**Dapper homolog 3 (Dact3) in Mus musculus [Q0PHV7]**

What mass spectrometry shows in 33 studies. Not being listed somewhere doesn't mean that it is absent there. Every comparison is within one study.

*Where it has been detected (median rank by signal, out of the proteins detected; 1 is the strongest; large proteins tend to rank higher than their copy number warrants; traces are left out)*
frontal cortex: no. 1500 of 4200 (1 study)
hippocampal neurons: no. 4000 of 8000 (1 study)
cerebral cortex: no. 3900 of 6500 (4 studies, 2000 to 4500)
mini-oocytes: no. 3900 of 6000 (1 study)
brain: no. 4400 of 7600 (5 studies, 3700 to 5700)
thalamus: no. 4900 of 8800 (1 study)
hippocampus: no. 4400 of 6600 (4 studies, 3800 to 5300)
striatum: no. 5100 of 8800 (1 study)
cerebellum: no. 4600 of 6900 (1 study)
thoracic aorta: no. 5000 of 7900 (1 study)
embryonic fibroblasts: no. 4600 of 6700 (1 study)
cortical neurons: no. 5600 of 8600 (1 study)

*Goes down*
NMDA-induced chemical LTD vs untreated [primary cortical neurons cultured from E16.5 C57BL/6 mouse embryos]: 1.5x (n=4)

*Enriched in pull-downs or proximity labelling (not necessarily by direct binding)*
PSD95 turboID vs no turboID [streptavidin pull-downs of biotinylated proteins from mouse cortical neurons]: quantified only in PSD95 turboID (n=2)
PSD95 intrabody-TurboID vs control TurboID, wild-type mice, 1 month [biotinylated proteins captured from hippocampal CA1 pyramidal neurons of mice]: 8.5x (n=4)
PSD95 intrabody-TurboID vs control TurboID, AppNL-G-F mice, 1 month [biotinylated proteins captured from hippocampal CA1 pyramidal neurons of mice]: 5.5x (n=4)
PSD95 intrabody-TurboID vs control TurboID, wild-type mice, 6 months [biotinylated proteins captured from hippocampal CA1 pyramidal neurons of mice]: 4.4x (n=4)
PSD95 intrabody-TurboID vs control TurboID, AppNL-G-F mice, 6 months [biotinylated proteins captured from hippocampal CA1 pyramidal neurons of mice]: 7.1x (n=4); this study has 4 more such comparisons
Anxa1-Cre APEX2 pull-down vs Cre-negative control, Lrrk2 G2019S vehicle [streptavidin pull-downs of APEX2-biotinylated proteins from the substantia nigra pars compacta of adult mice with Anxa1-Cre-targeted dopamine neurons]: 7x (n=3)

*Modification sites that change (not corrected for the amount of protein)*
S165 phosphorylation (Q0PHV7): dexamethasone vs untreated, both insulin-stimulated [mouse 3T3-L1 adipocytes differentiated in culture]: 2.5x lower (n=4)
S165 phosphorylation (Q0PHV7): dexamethasone vs untreated, both unstimulated [mouse 3T3-L1 adipocytes differentiated in culture]: 1.8x lower (n=4)
S165 phosphorylation (UID21108): 1 Gy X-rays vs unirradiated, 5 min after irradiation [mouse IB10 embryonic stem cells]: 1.6x lower (n=6)
S290 phosphorylation (Q0PHV7): K3 tauopathy model vs wild type, both vehicle-treated [left brain hemisphere (without cerebellum) of male mice]: 1.5x lower (n=4)
S409 phosphorylation (Q0PHV7): Ybx1 shRNA knockdown vs non-targeting shRNA [mouse Ba/F3 pro-B cells expressing JAK2 V617F]: 1.7x lower (n=4)
S409 phosphorylation (Q0PHV7): 72 h of epiblast-like cell induction vs untreated [mouse embryonic stem cells (E14TG2a) differentiated towards epiblast-like cells]: 2.9x higher (n=4)
S409 phosphorylation (Q0PHV7): BVD-523 vs no inhibitor, Erk1 R84S, day 3 [mouse NIH3T3 cell clones stably expressing human Erk1]: 2.3x lower (n=3)
S456 phosphorylation (Q0PHV7): high KCl (56 mM, 5 min) vs low KCl (5.6 mM, 5 min) [cultured hippocampal neurons from mouse embryos (DIV21)]: 1.4x lower (n=4)
S483 phosphorylation (Q0PHV7): high KCl (56 mM, 5 min) vs low KCl (5.6 mM, 5 min) [cultured hippocampal neurons from mouse embryos (DIV21)]: 2x lower (n=4)
S6 phosphorylation (UID91815): 1 Gy X-rays vs unirradiated, 5 min after irradiation [mouse IB10 embryonic stem cells]: 2.6x lower (n=6)
S6 phosphorylation (Q0PHV7): day 3 vs day 1 after plating, wild-type Erk1 [mouse NIH3T3 cell clones stably expressing human Erk1]: 2.8x higher (n=3)
S6 phosphorylation (Q0PHV7): day 3 vs day 1 after plating, Erk1 R84H [mouse NIH3T3 cell clones stably expressing human Erk1]: 3x lower (n=3)
S6 phosphorylation (Q0PHV7): day 3 vs day 1 after plating, Erk1 R84S [mouse NIH3T3 cell clones stably expressing human Erk1]: 2.5x higher (n=3)
S6 phosphorylation (Q0PHV7): BVD-523 vs no inhibitor, Erk1 R84S, day 3 [mouse NIH3T3 cell clones stably expressing human Erk1]: 4.9x lower (n=3)
T267 phosphorylation (Q0PHV7): pilocarpine-induced status epilepticus vs mock treatment, both 24 h after, diazepam given to both [hippocampus of adult male C57BL/6N mice]: 1.5x lower (n=4)